Bos taurus NFU1 NFU1 iron-sulfur cluster scaffold homolog, mitochondrial

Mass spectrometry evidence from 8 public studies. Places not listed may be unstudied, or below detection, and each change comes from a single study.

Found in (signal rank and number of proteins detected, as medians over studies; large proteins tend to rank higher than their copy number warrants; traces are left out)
endometrial epithelial cells — #1100 of 1700 (1 study)
submandibular gland — #1600 of 3100 (1 study)
testis — #2000 of 4400 (1 study)
anterior pituitary — #2100 of 3800 (1 study)
granulosa cells — #2500 of 4100 (1 study)
arcuate nucleus — #2700 of 4300 (1 study)
kidney — #3400 of 5200 (1 study)

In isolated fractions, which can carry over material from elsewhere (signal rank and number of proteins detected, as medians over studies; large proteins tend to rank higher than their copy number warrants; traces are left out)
heart, mitochondria — #460 of 3500 (1 study)